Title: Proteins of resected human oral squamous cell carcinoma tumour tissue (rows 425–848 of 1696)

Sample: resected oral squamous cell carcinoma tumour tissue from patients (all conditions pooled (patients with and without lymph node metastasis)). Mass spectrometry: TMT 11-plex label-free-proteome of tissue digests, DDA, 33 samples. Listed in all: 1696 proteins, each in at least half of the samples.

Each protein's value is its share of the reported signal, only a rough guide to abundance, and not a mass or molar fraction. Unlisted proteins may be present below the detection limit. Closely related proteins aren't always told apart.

rank	symbol	share (%)	seen_in
425	CAND1	0.051	33/33
426	FAM83H	0.051	33/33
427	IGHG2	0.051	33/33
428	PAICS	0.051	33/33
429	TMPO	0.051	33/33
430	RPL35A	0.051	33/33
431	SNRPD2	0.051	33/33
432	RAB7A	0.051	33/33
433	CA2	0.05	33/33
434	FBLN2	0.05	33/33
435	TUBA4A	0.05	33/33
436	CCT3	0.05	33/33
437	S100A7/S100A7A	0.05	33/33
438	SRP14	0.05	33/33
439	IVL	0.05	33/33
440	ARHGDIA	0.049	33/33
441	PRDX5	0.049	33/33
442	NAP1L4	0.049	33/33
443	MYL12A/MYL12B	0.049	33/33
444	H2AC14/H2AC12/H2AC18/…	0.048	33/33
445	HNRNPH3	0.048	33/33
446	NACA	0.048	33/33
447	KHSRP	0.048	33/33
448	PUF60	0.048	33/33
449	DHX15	0.047	33/33
450	ECH1	0.047	33/33
451	PCNP	0.047	33/33
452	FTL	0.047	33/33
453	GOT2	0.047	33/33
454	SQOR	0.047	33/33
455	AP1B1	0.047	33/33
456	NSF	0.047	33/33
457	H2AZ2/H2AZ1	0.047	33/33
458	NUDC	0.047	33/33
459	SF1	0.046	33/33
460	ETFB	0.046	33/33
461	SEPTIN2	0.046	33/33
462	IGHA2	0.046	33/33
463	RPL14	0.046	33/33
464	IDH2	0.046	33/33
465	RTCB	0.045	33/33
466	YBX3	0.045	33/33
467	SRSF1	0.045	33/33
468	STRAP	0.045	33/33
469	EPPK1	0.045	33/33
470	F11R	0.045	33/33
471	ANXA7	0.045	33/33
472	ATP5F1C	0.045	33/33
473	IFI16	0.045	33/33
474	CDC42	0.044	33/33
475	SNRNP70	0.044	33/33
476	TACSTD2	0.044	33/33
477	SERPINH1	0.044	33/33
478	RAB5C	0.044	33/33
479	LYZ	0.044	33/33
480	YWHAH	0.044	33/33
481	SNRPA	0.044	33/33
482	PGM1	0.044	33/33
483	CNN3	0.044	33/33
484	ARPC1B	0.044	33/33
485	CYB5R3	0.043	33/33
486	HMGN2	0.043	33/33
487	SAFB	0.043	33/33
488	CCT6A	0.043	33/33
489	ERH	0.043	33/33
490	NNT	0.042	33/33
491	DDX39B	0.042	33/33
492	H1-10	0.042	33/33
493	AK1	0.042	33/33
494	SRRM2	0.042	33/33
495	PRELP	0.042	33/33
496	GNB1	0.042	33/33
497	TPSAB1/TPSB2	0.042	33/33
498	EIF3L	0.042	33/33
499	RPS11	0.041	33/33
500	LAMA3	0.041	33/33
501	LSP1	0.041	33/33
502	PDHA1	0.041	33/33
503	IMMT	0.041	33/33
504	RPL27	0.041	33/33
505	GDI1	0.041	33/33
506	SARNP	0.041	33/33
507	ATP5PD	0.041	33/33
508	SF3B1	0.041	33/33
509	PKP3	0.04	33/33
510	CALML5	0.04	33/33
511	RPS21	0.04	33/33
512	RPL21	0.04	33/33
513	S100P	0.04	33/33
514	PSMB2	0.04	33/33
515	AKR1B10	0.04	33/33
516	MYO1B	0.04	33/33
517	CBX3	0.04	33/33
518	GAA	0.04	33/33
519	ATP6V1B2	0.04	33/33
520	ETFA	0.04	33/33
521	MYO1C	0.039	33/33
522	AK3	0.039	33/33
523	RAB14	0.039	33/33
524	RPL10	0.039	33/33
525	ACTR2	0.039	33/33
526	KNG1	0.039	33/33
527	PPP2R1A	0.039	33/33
528	COPG1	0.039	33/33
529	PSMB4	0.039	33/33
530	EEF1B2	0.039	33/33
531	CS	0.039	33/33
532	NES	0.039	33/33
533	CTNND1	0.039	33/33
534	EIF2S1	0.039	33/33
535	YWHAQ	0.038	33/33
536	LRPPRC	0.038	33/33
537	COL7A1	0.038	33/33
538	UQCRC2	0.038	33/33
539	EIF6	0.038	33/33
540	AK2	0.038	33/33
541	S100A14	0.038	33/33
542	RAP1B/RAP1A/RAP1BL	0.038	33/33
543	HNRNPUL2	0.038	33/33
544	RCC2	0.038	33/33
545	DECR1	0.038	33/33
546	FBN2	0.037	22/33
547	CAPN2	0.037	33/33
548	TPM2	0.037	33/33
549	GSS	0.037	33/33
550	FKBP4	0.037	33/33
551	GPNMB	0.037	33/33
552	PCBP2/PCBP3	0.037	33/33
553	ENAH	0.037	33/33
554	EIF3H	0.037	33/33
555	ARPC5	0.037	33/33
556	LMNB1	0.037	33/33
557	FKBP3	0.037	33/33
558	PSMA4	0.037	33/33
559	ATP6V1A	0.036	33/33
560	CAPZB	0.036	33/33
561	HPX	0.036	33/33
562	SPRR1A	0.036	33/33
563	RPL18	0.036	33/33
564	RPL29	0.036	33/33
565	COX4I1	0.036	33/33
566	TARDBP	0.036	33/33
567	RPL36	0.036	33/33
568	ACO2	0.036	33/33
569	NASP	0.036	33/33
570	VAT1	0.036	33/33
571	CRIP2	0.036	33/33
572	EFTUD2	0.036	33/33
573	CAPNS1	0.036	33/33
574	PSMC5	0.035	33/33
575	COMT	0.035	33/33
576	RPS16	0.035	33/33
577	RPS10/RPS10P5	0.035	33/33
578	CLC/LGALS16	0.035	33/33
579	LRP1	0.035	33/33
580	FKBP1A	0.035	33/33
581	RPL10A	0.035	33/33
582	ANXA3	0.035	33/33
583	SUCLG1	0.034	33/33
584	RANBP1	0.034	33/33
585	CTSZ	0.034	33/33
586	IGKV2D-28/IGKV2-28/IGKV2D-40/…	0.034	33/33
587	ST13/ST13P5/ST13P4	0.034	33/33
588	RALA/RALB	0.034	33/33
589	DSC2	0.034	33/33
590	PSMB1	0.034	33/33
591	AEBP1	0.034	33/33
592	EIF4G2	0.034	33/33
593	GBP1	0.034	33/33
594	TPD52L2	0.033	33/33
595	JPT2	0.033	22/33
596	RARS1	0.033	33/33
597	ATP5F1D	0.033	33/33
598	CFH	0.033	33/33
599	RPS15	0.033	33/33
600	SERPINB3	0.033	33/33
601	GSTK1	0.033	33/33
602	HPRT1	0.033	33/33
603	DDOST	0.033	33/33
604	HCFC1	0.033	33/33
605	ILF2	0.033	33/33
606	RPS17	0.033	33/33
607	MATR3	0.032	33/33
608	APOL2	0.032	33/33
609	ALDH2	0.032	33/33
610	USP5	0.032	33/33
611	PAFAH1B3	0.032	33/33
612	LGALS3	0.032	33/33
613	ARPC2	0.032	33/33
614	ESYT1	0.032	33/33
615	GSTO1	0.032	33/33
616	EIF4A3	0.032	33/33
617	NOLC1	0.032	33/33
618	SET/SETSIP	0.032	33/33
619	GLUL	0.032	33/33
620	RPL9	0.032	33/33
621	GORASP2	0.032	33/33
622	PDCD6IP	0.032	33/33
623	SH3BP1/BARGIN	0.031	33/33
624	EHD4	0.031	33/33
625	ERP29	0.031	33/33
626	TMEM109	0.031	33/33
627	PPT1	0.031	33/33
628	TXNDC17	0.031	33/33
629	EIF3A	0.031	33/33
630	EIF4B	0.031	33/33
631	LTA4H	0.031	33/33
632	RPL26/RPL26L1	0.031	33/33
633	POTEE/POTEI	0.031	33/33
634	PPP1R13L	0.031	33/33
635	STMN1	0.031	33/33
636	PSME2	0.031	33/33
637	PLG	0.031	33/33
638	AKR1B1	0.031	33/33
639	PSMC1	0.031	33/33
640	CMAS	0.031	33/33
641	YWHAB	0.03	33/33
642	ZRANB2	0.03	33/33
643	MYL11	0.03	33/33
644	DNM1L	0.03	33/33
645	SSR1	0.03	33/33
646	TUBB2B/TUBB2A	0.03	33/33
647	ATP5PB	0.03	33/33
648	CAPZA2	0.03	33/33
649	EIF2S3/EIF2S3B	0.03	33/33
650	GM2A	0.03	33/33
651	ATXN2L	0.03	33/33
652	CES1	0.03	33/33
653	HLA-DRB1	0.029	33/33
654	AMBP	0.029	33/33
655	GRB2	0.029	33/33
656	SH3BGRL3	0.029	33/33
657	SPTAN1	0.029	33/33
658	PSMA6	0.029	33/33
659	NDUFB11	0.029	33/33
660	COX5B	0.029	33/33
661	BTF3	0.029	33/33
662	RPS20	0.029	33/33
663	NIBAN2	0.029	33/33
664	NSUN2	0.029	33/33
665	RPS13	0.029	33/33
666	NIPSNAP2	0.029	22/33
667	STOM	0.029	33/33
668	COL5A1	0.029	33/33
669	LYPLA1	0.029	33/33
670	SDHA	0.028	33/33
671	CP	0.028	33/33
672	YKT6	0.028	33/33
673	CSRP3	0.028	33/33
674	RNPEP	0.028	33/33
675	ALDH1A1	0.028	33/33
676	AKR1A1	0.028	33/33
677	ZC3HAV1	0.028	33/33
678	APRT	0.028	33/33
679	GOT1	0.028	33/33
680	ALDH3A1	0.028	22/33
681	NUCB1	0.028	33/33
682	SEC13	0.028	33/33
683	AIFM1	0.028	33/33
684	SEC31A	0.027	33/33
685	LRRC47	0.027	33/33
686	OTUB1	0.027	33/33
687	ASPH	0.027	33/33
688	RPL35	0.027	33/33
689	SSB	0.027	33/33
690	PDLIM2	0.027	33/33
691	FARSA	0.027	33/33
692	OGN	0.027	33/33
693	TMX1	0.027	33/33
694	HMGB1/HMGB1P1	0.027	33/33
695	ATAD3A/ATAD3B	0.027	33/33
696	SERPINC1	0.027	33/33
697	TARS1	0.027	33/33
698	CRYAB	0.026	33/33
699	SCRN1	0.026	22/33
700	ERP44	0.026	33/33
701	UQCRC1	0.026	33/33
702	GNAS	0.026	22/33
703	MUC5B	0.026	22/33
704	TPM3	0.026	33/33
705	FMOD	0.026	33/33
706	SNRPN/SNRPB	0.026	33/33
707	TNNC2	0.026	33/33
708	SHMT2	0.026	33/33
709	RSU1	0.026	33/33
710	LRRC59	0.026	33/33
711	PC	0.025	33/33
712	MAP1B	0.025	33/33
713	PEA15	0.025	33/33
714	TXNDC5	0.025	33/33
715	CTSG	0.025	33/33
716	ANXA4	0.025	33/33
717	CNPY2	0.025	33/33
718	ARHGAP1	0.025	33/33
719	TAPBP	0.025	33/33
720	UGGT1	0.025	33/33
721	API5	0.025	33/33
722	SLC3A2	0.025	33/33
723	NPEPPS	0.025	33/33
724	VAPB	0.025	33/33
725	DNPEP	0.025	33/33
726	HSPH1	0.025	33/33
727	DLAT	0.025	33/33
728	NSFL1C	0.025	33/33
729	COL4A2	0.025	33/33
730	SRP9	0.025	33/33
731	AHCY	0.025	33/33
732	THBS4	0.025	33/33
733	PLXNB2	0.025	33/33
734	TES	0.024	22/33
735	PSMD11	0.024	33/33
736	NDUFV1	0.024	33/33
737	CTSA	0.024	33/33
738	LSM8	0.024	33/33
739	TNNC1	0.024	33/33
740	HSD17B10	0.024	33/33
741	IPO5	0.024	33/33
742	VPS35	0.024	33/33
743	OGDH	0.024	22/33
744	EIF2S2	0.024	33/33
745	HADH	0.024	33/33
746	BLVRB	0.024	33/33
747	TPT1	0.024	33/33
748	PDLIM5	0.024	33/33
749	PFKL	0.023	33/33
750	COPB2	0.023	33/33
751	ISG15	0.023	33/33
752	JCHAIN	0.023	33/33
753	GARS1	0.023	33/33
754	HEBP1	0.023	22/33
755	MT-CO2	0.023	33/33
756	APOB	0.023	33/33
757	RPL37	0.023	33/33
758	ERO1A	0.023	33/33
759	MAP7D1	0.023	33/33
760	GYG1	0.023	33/33
761	SNX2	0.023	33/33
762	RPL5	0.023	33/33
763	PSMD13	0.023	33/33
764	SEC22B	0.023	33/33
765	MACF1	0.023	22/33
766	YBX1	0.023	33/33
767	DDX5	0.023	22/33
768	H3-3A	0.023	33/33
769	PPL	0.023	33/33
770	ELANE	0.023	33/33
771	YTHDF3/YTHDF1	0.023	22/33
772	MPZ	0.022	33/33
773	DYNLRB1/DYNLRB2	0.022	22/33
774	PDHB	0.022	33/33
775	TCOF1	0.022	33/33
776	DCTN2	0.022	33/33
777	TBCB	0.022	33/33
778	DYNLL1	0.022	33/33
779	CREB1/ATF1	0.022	33/33
780	QARS1	0.022	33/33
781	H2AX	0.022	33/33
782	ACTR1A	0.022	33/33
783	CDC37	0.022	33/33
784	KTN1	0.022	33/33
785	VAMP3	0.022	33/33
786	ARL8B	0.022	33/33
787	ATP2A1	0.022	33/33
788	MMP9	0.022	33/33
789	EIF3C/EIF3CL	0.022	33/33
790	SRRT	0.022	33/33
791	MCM6	0.022	33/33
792	RPS27	0.021	33/33
793	ACAT1	0.021	33/33
794	SNRNP200	0.021	33/33
795	ILK	0.021	33/33
796	MRC2	0.021	22/33
797	ME1	0.021	22/33
798	RCC1	0.021	33/33
799	RPL27A	0.021	33/33
800	VPS26A	0.021	33/33
801	APOH	0.021	33/33
802	CYCS	0.021	33/33
803	S100A11	0.021	33/33
804	SF3B2	0.021	33/33
805	TOMM20	0.021	33/33
806	APEH	0.021	22/33
807	CAVIN4	0.021	33/33
808	HMGN1	0.021	33/33
809	ANP32A	0.021	33/33
810	ECHS1	0.021	33/33
811	PLOD3	0.021	33/33
812	TUBB3	0.021	33/33
813	DSC3	0.021	33/33
814	ELOB	0.021	33/33
815	UCHL1	0.021	33/33
816	PCYT1A	0.021	33/33
817	PACSIN2	0.021	33/33
818	DDX1	0.021	33/33
819	HCLS1	0.021	33/33
820	PGM2	0.02	33/33
821	GNB2	0.02	33/33
822	NAGK	0.02	33/33
823	SRRM1	0.02	33/33
824	HM13	0.02	33/33
825	DNAJB1	0.02	33/33
826	GPX1	0.02	33/33
827	AP1G1	0.02	33/33
828	CORO1C	0.02	33/33
829	RUVBL2	0.02	33/33
830	PAXX	0.02	33/33
831	EPX	0.02	22/33
832	AZGP1	0.02	22/33
833	TFG	0.02	33/33
834	PSMC6	0.02	33/33
835	ARHGEF1	0.02	22/33
836	EPS8L2	0.02	33/33
837	RAB2A	0.02	33/33
838	EIF2A	0.02	33/33
839	CDV3	0.02	33/33
840	CPA3	0.02	33/33
841	CANX	0.02	33/33
842	REEP5	0.02	33/33
843	GMPR2/GMPR	0.02	22/33
844	DYNC1I2	0.02	33/33
845	HMGA2	0.019	33/33
846	EIF5	0.019	33/33
847	LCN2	0.019	33/33
848	TRAP1	0.019	22/33